## PC P-32:1

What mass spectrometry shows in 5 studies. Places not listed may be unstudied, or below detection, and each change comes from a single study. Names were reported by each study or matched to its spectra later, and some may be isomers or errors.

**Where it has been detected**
- blood plasma (Canis lupus familiaris) [1 study]
- SKOV3IP1 cells (Homo sapiens) [1 study]
- BT-549 cells (Homo sapiens) [1 study]
- 22Rv1 cells (Homo sapiens) [1 study]
- blood plasma (Homo sapiens) [1 study]
- umbilical cord blood plasma (Homo sapiens) [1 study]
- cord blood plasma (Homo sapiens) [1 study]

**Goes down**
- tetracosactide (25 weeks) vs before treatment, in blood plasma of fasted adult Beagle dogs in the tetracosactide study: 2.3x (n=6)